Krt12 (Keratin, type I cytoskeletal 12) in Mus musculus [Q64291]

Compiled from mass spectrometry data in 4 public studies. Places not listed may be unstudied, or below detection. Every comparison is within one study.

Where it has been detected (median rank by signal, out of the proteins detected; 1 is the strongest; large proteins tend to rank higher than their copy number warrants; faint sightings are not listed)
cornea | rank 6 of 1000 (2 studies)
cornea (Mus musculus with Homo sapiens) | rank 7 of 830 (1 study)
tear fluid | rank 26 of 1100 (1 study)
saliva | rank 980 of 2700 (1 study)